Title: Mus musculus Cog3 (Conserved oligomeric Golgi complex subunit 3)

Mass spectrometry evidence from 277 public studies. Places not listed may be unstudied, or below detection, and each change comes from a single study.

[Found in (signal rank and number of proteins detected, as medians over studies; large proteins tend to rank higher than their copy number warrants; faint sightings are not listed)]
calvarial osteoblasts [rank 470 of 4800 (1 study)]
ML-1 cells [rank 1400 of 7000 (1 study)]
lung fibroblasts [rank 1400 of 7100 (1 study)]
E0771 cells [rank 1400 of 6000 (1 study)]
blood myeloid cells [rank 1400 of 6000 (1 study)]
spinal cord macrophages [rank 1700 of 8400 (1 study)]
proximal colon [rank 1500 of 5900 (1 study)]
primary neurons [rank 1900 of 9200 (1 study)]
mast cells [rank 1600 of 6600 (1 study)]
round spermatids [rank 1700 of 6100 (2 studies, 1400 to 1900)]
distal colon [rank 1700 of 6000 (1 study)]
colon epithelial cells [rank 1700 of 5800 (4 studies, 670 to 2300)]
Th17 cells [rank 1700 of 6000 (1 study)]
activated CD4+ T cells [rank 1500 of 4600 (2 studies, 1200 to 1900)]
sublingual gland [rank 1400 of 3900 (1 study)]
8-cell embryo [rank 1400 of 3900 (2 studies, 950 to 1900)]
submandibular gland [rank 1400 of 3900 (1 study)]
cytotoxic T cells [rank 1900 of 6700 (4 studies, 250 to 3800)]
colon epithelium (Mus musculus with Citrobacter rodentium) [rank 1900 of 6300 (1 study)]
Th2 cells [rank 2100 of 7200 (2 studies, 1800 to 2400)]
colon [rank 2200 of 7500 (5 studies, 1900 to 3400)]
IMG microglial cells [rank 2200 of 7700 (2 studies, 1300 to 3200)]
fibroblasts [rank 2300 of 7900 (1 study)]
pancreatic islets [rank 2200 of 7200 (4 studies, 1400 to 3100)]
reticulocytes [rank 1300 of 2500 (1 study)]
B cells [rank 2200 of 6800 (2 studies, 1500 to 2800)]
B16-F10 cells [rank 2300 of 7400 (1 study)]
pancreas [rank 2300 of 7400 (2 studies, 1900 to 2700)]
glomeruli [rank 2700 of 9700 (1 study)]
B16 cells [rank 2100 of 5600 (1 study)]
dorsal root ganglion [rank 2500 of 7900 (3 studies, 2400 to 3200)]
retina [rank 2400 of 7300 (3 studies, 1400 to 4800)]
testis [rank 2300 of 6600 (6 studies, 890 to 3300)]
pericytes [rank 2000 of 5000 (1 study)]
ileum [rank 2200 of 6100 (1 study)]
late 1-cell embryo [rank 2100 of 5200 (2 studies, 1900 to 2300)]
podocytes [rank 2500 of 7400 (1 study)]
blood progenitor cells [rank 2800 of 8300 (1 study)]
mini-oocytes [rank 2400 of 6000 (1 study)]
spermatocytes [rank 2500 of 7000 (1 study)]
MII oocytes [rank 2200 of 5200 (2 studies, 2100 to 2400)]
embryo head [rank 2600 of 7400 (1 study)]
embryo [rank 2300 of 5400 (2 studies, 2100 to 2500)]
Hoxb8 progenitor cells [rank 2200 of 4800 (1 study)]
Paneth cells [rank 2100 of 4600 (1 study)]
morula [rank 2100 of 4300 (2 studies, 1900 to 2300)]
iKras PDAC cells [rank 2300 of 5100 (1 study)]
intestinal epithelial cells [rank 2800 of 7300 (1 study)]
Paneth cells (Mus musculus with Salmonella enterica) [rank 2200 of 4600 (1 study)]
late 2-cell embryo [rank 2400 of 5200 (2 studies, 2200 to 2600)]
N9 microglia [rank 2600 of 6300 (1 study)]
cortex [rank 2700 of 6700 (1 study)]
microglia [rank 2800 of 7200 (4 studies, 2000 to 4700)]
head [rank 2600 of 5800 (1 study)]
bone marrow-derived macrophages [rank 2700 of 6200 (7 studies, 1200 to 3600)]
liver sinusoidal endothelial cells [rank 2800 of 6500 (1 study)]
lymph node T cells [rank 2900 of 7000 (1 study)]
NSC-34 cells [rank 2700 of 6300 (1 study)]
MutuDC cells [rank 2800 of 6400 (1 study)]
forebrain [rank 3100 of 7600 (1 study)]
LLC cells [rank 2600 of 5500 (1 study)]
spermatogonia [rank 3000 of 7300 (1 study)]
cortical astrocytes [rank 2900 of 6500 (1 study)]
sperm [rank 2400 of 4600 (2 studies, 1800 to 3000)]
full-grown oocytes [rank 2300 of 4200 (1 study)]
large intestine [rank 3100 of 7300 (1 study)]
bEnd.3 cells [rank 2700 of 5600 (1 study)]
gastric epithelial cells [rank 2400 of 4400 (1 study)]
pancreatic cancer organoids [rank 2600 of 5100 (1 study)]
striatum [rank 2900 of 6500 (3 studies, 2900 to 4100)]
colon (Mus musculus with Citrobacter rodentium) [rank 2500 of 4700 (1 study)]
cortical neurons (Mus musculus with West Nile virus) [rank 2600 of 4800 (1 study)]
visceral adipose tissue [rank 3500 of 8700 (1 study)]
midbrain [rank 2700 of 5100 (1 study)]
liver endothelial cells [rank 2400 of 4100 (1 study)]
activated B cells [rank 3300 of 7800 (2 studies, 2900 to 3700)]
hepatocytes [rank 3200 of 7100 (2 studies, 1700 to 4600)]
reprogrammed hepatocytes [rank 2300 of 3800 (1 study)]
gastruloids [rank 2700 of 5000 (1 study)]
subcutaneous adipose tissue [rank 3500 of 8700 (1 study)]
nucleus pulposus [rank 2500 of 4300 (1 study)]
somites [rank 3300 of 7500 (1 study)]
anterior presomitic mesoderm [rank 3400 of 7500 (1 study)]
MIN6 cells [rank 2900 of 5600 (2 studies, 1800 to 4000)]
embryonic fibroblasts [rank 3200 of 6600 (16 studies, middle half 2800 to 3600)]
gonadal white adipocytes [rank 3400 of 7600 (1 study)]
cortical neurons [rank 3200 of 6500 (4 studies, 2100 to 4200)]
C2C12 cells [rank 3100 of 6100 (2 studies, 2400 to 3800)]
Hoxb8-derived macrophages [rank 2800 of 5100 (2 studies, 2700 to 3000)]
tenocytes [rank 3100 of 6200 (1 study)]
liver [rank 3200 of 6400 (29 studies, middle half 2600 to 4000)]
oocytes [rank 2800 of 4800 (2 studies, 2700 to 2900)]
Ba/F3 cells [rank 2800 of 4900 (1 study)]
MH22a cells [rank 3200 of 6300 (1 study)]
immortalized bone marrow-derived macrophages [rank 3000 of 5400 (2 studies, 2200 to 3800)]
brain [rank 3500 of 7600 (5 studies, 2500 to 4900)]
Hoxb8-derived neutrophils [rank 2500 of 3900 (1 study)]
posterior presomitic mesoderm [rank 3500 of 7400 (1 study)]
peritoneal macrophages [rank 3400 of 6800 (1 study)]
lung neutrophils [rank 2700 of 4200 (1 study)]
Hepa 1-6 cells [rank 3600 of 7800 (1 study)]
aorta [rank 2900 of 4800 (1 study)]
hepatoma cells [rank 3800 of 8600 (1 study)]
embryonic stem cells [rank 3100 of 5500 (14 studies, middle half 2700 to 3200)]
thalamus [rank 3900 of 8800 (1 study)]
diaphragm [rank 3300 of 6100 (1 study)]
heart left ventricle [rank 3000 of 5100 (1 study)]
spleen [rank 3800 of 8200 (6 studies, 3600 to 4900)]
brown adipose tissue [rank 3800 of 7900 (1 study)]
skin fibroblasts [rank 3200 of 5400 (1 study)]
macrophages [rank 3200 of 5500 (2 studies, 2900 to 3500)]
bone marrow monocytes [rank 2800 of 4100 (1 study)]
heart [rank 3300 of 5900 (3 studies, 2800 to 3900)]
glomerular endothelial cells [rank 2800 of 4000 (1 study)]
lung adenocarcinoma cells [rank 3300 of 5500 (1 study)]
peritoneal mast cells [rank 3100 of 4700 (1 study)]
NIH-3T3 cells [rank 3700 of 6800 (1 study)]
stomach [rank 4000 of 7700 (3 studies, 3200 to 5300)]
CD8+ T cells [rank 3800 of 7100 (9 studies, middle half 2400 to 4600)]
CD4+ T cells [rank 3900 of 7100 (6 studies, 2900 to 4800)]
primary myoblasts [rank 3600 of 6000 (1 study)]
epididymal white adipose tissue [rank 3700 of 6200 (3 studies, 2900 to 4300)]
AML cells [rank 3500 of 5600 (1 study)]
intestine [rank 4200 of 7800 (2 studies, 3800 to 4600)]
cancer-associated fibroblasts [rank 3500 of 5500 (1 study)]
mIMCD3 cells [rank 3500 of 5400 (1 study)]
neocortex [rank 3400 of 5100 (1 study)]
CGR8 cells [rank 3700 of 6000 (1 study)]
paw skin [rank 4000 of 6900 (2 studies, 3500 to 4400)]
bone marrow inflammatory monocytes [rank 3900 of 6700 (1 study)]
brain endothelial cells [rank 3800 of 6400 (2 studies, 3800 to 3900)]
cerebellum [rank 3800 of 6000 (2 studies, 3600 to 3900)]
BV-2 cells [rank 3800 of 6200 (3 studies, 740 to 4300)]
Neuro-2a cells [rank 4200 of 7200 (2 studies, 3900 to 4400)]
kidney tubules [rank 3800 of 6100 (2 studies, 3700 to 3900)]
lung [rank 4100 of 7000 (7 studies, 2300 to 5800)]
preosteoclasts [rank 3700 of 5600 (1 study)]
cultured microglia [rank 4200 of 7000 (1 study)]
T cells [rank 4100 of 6800 (2 studies, 4000 to 4200)]
thymus [rank 4400 of 7900 (2 studies, 4400 to 4500)]
cardiac outflow tract [rank 4000 of 6200 (1 study)]
ovary [rank 4500 of 7900 (1 study)]
hematopoietic progenitor cells [rank 4100 of 6600 (1 study)]
prefrontal cortex [rank 4000 of 6300 (2 studies, 3600 to 4500)]
sciatic nerve [rank 4400 of 7200 (2 studies, 3800 to 4900)]
spinal cord stem cell cultures [rank 4500 of 7700 (1 study)]
left atrium [rank 3800 of 5500 (1 study)]
thoracic aorta [rank 4600 of 7900 (1 study)]
kidney [rank 4300 of 6700 (10 studies, middle half 3500 to 4700)]
cerebral cortex [rank 4800 of 8600 (1 study)]
hypothalamus [rank 4300 of 6700 (2 studies, 4300 to 4400)]
small intestine [rank 4100 of 6000 (2 studies, 3500 to 4700)]
RAW264.7 cells [rank 4200 of 6200 (1 study)]
bone marrow [rank 4600 of 7600 (2 studies, 3700 to 5600)]
gonadal adipose tissue [rank 4300 of 6400 (1 study)]
kidney glomerulus [rank 5100 of 8800 (1 study)]
pluripotent stem cells [rank 4600 of 7000 (1 study)]
splenic red pulp macrophages [rank 4500 of 6400 (1 study)]
hippocampus [rank 4900 of 7300 (5 studies, 2900 to 5100)]

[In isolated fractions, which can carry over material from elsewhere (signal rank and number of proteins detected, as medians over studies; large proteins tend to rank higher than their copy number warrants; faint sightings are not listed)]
primary myoblasts, cytoplasm [rank 940 of 3800 (1 study)]
brain microvessels, microvascular fragments [rank 2100 of 9100 (1 study)]

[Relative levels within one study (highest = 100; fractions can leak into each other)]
BV-2 cells 100, cultured microglia 61, microglia 43
dorsal root ganglion 100, paw skin 53, dorsal spinal cord 39, sciatic nerve 33
fractions of neural stem cells: cytosol 100, whole 68, nucleus 22

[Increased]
rapamycin vs no rapamycin, both with anti-IgM + anti-CD40 + IL-4, in primary B cells from mouse lymph nodes, activated in culture: 1.6x (n=3)
anti-CD40 + IL-4 (40 h) vs naive, in B cells purified from lymph nodes of adult C57BL/6 mice: 1.5x (n=3)
anti-IgM (40 h) vs naive, in B cells purified from lymph nodes of adult C57BL/6 mice: 1.5x (n=3)
anti-IgM + anti-CD40 + IL-4 (40 h) vs naive, in B cells purified from lymph nodes of adult C57BL/6 mice: 1.6x (n=3)
anti-IgM + IL-4 (40 h) vs naive, in B cells purified from lymph nodes of adult C57BL/6 mice: 1.7x (n=3)
medium from Atg7 knockout adipocytes vs medium from wild type adipocytes, both on high-fat diet, in medium conditioned for 24 h by gonadal white adipose tissue adipocytes from high-fat-diet-fed mice: 2x (n=4)
ethanol vs untreated, in Bbs4 knockout cells, in mouse kidney medullary (KM) cells: quantified only in Bbs4 KO EtOH (n=3)
hepatocyte-specific Atg7 knockout vs control, in cytoplasmic fraction of livers from 3-month-old C57BL/6 mice: 2.3x
hepatocyte Atg7 knockout with p62 S351A vs control, in cytoplasmic fraction of livers from 3-month-old C57BL/6 mice: 1.7x

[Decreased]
diet-induced obesity (high-fat diet) vs normal chow control, in brown adipose tissue of adult male C57BL/6J mice: 2x (n=6)
wild-type C. rodentium-attached cells (6 dpi) vs uninfected, in EpCAM+ colonic epithelial cells sorted from distal colon of C57BL/6 mice: 1.5x (n=3)
CRM12 C. rodentium-attached cells (6 dpi) vs uninfected, in EpCAM+ colonic epithelial cells sorted from distal colon of C57BL/6 mice: 1.7x (n=3)
72 h of epiblast-like cell induction vs untreated, in mouse embryonic stem cells (E14TG2a) differentiated towards epiblast-like cells: 1.6x (n=4)
30% caloric restriction vs ad libitum feeding, both with vehicle, in kidney of adult male C57Bl6 mice: quantified only in ad libitum (n=5)
p62 T352A knock-in vs p62 wild type, both with hepatocyte Atg7 knockout, in cytoplasmic fraction of livers from 3-month-old C57BL/6 mice: 1.8x
14-week-old vs 4-week-old females, in sciatic nerve of C57BL/6J mice: 1.7x (n=3)
Tekt5 knockout vs wild type, in epididymal spermatozoa of adult C57BL/6J mice: 3.9x (n=3)

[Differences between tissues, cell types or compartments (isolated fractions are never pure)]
dorsal spinal cord vs dorsal root ganglia, in Mus musculus: 2.5x lower (n=6)
nucleus vs whole cell input, in mouse neural stem cells: 3.1x lower (n=4)
nucleus vs cytosol, in mouse neural stem cells: 4.6x lower (n=4)

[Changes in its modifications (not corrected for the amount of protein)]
S525 phosphorylation (Q8CI04): Fgfr2 lacking exon 18 vs full-length Fgfr2, in mouse NMuMG mammary epithelial cells stably expressing the indicated construct: quantified only in Fgfr2-FL (n=4)
S528 phosphorylation (Q8CI04): dexamethasone vs untreated, both insulin-stimulated, in mouse 3T3-L1 adipocytes differentiated in culture: 1.5x higher (n=4)
S528 phosphorylation (Q8CI04): antimycin A vs untreated, both insulin-stimulated, in mouse 3T3-L1 adipocytes differentiated in culture: 1.9x higher (n=4)
S655 phosphorylation (Q8CI04): enalapril and metoprolol vs saline, in sham-operated mice, in left ventricle tissue of adult mice: 3.3x lower (n=6)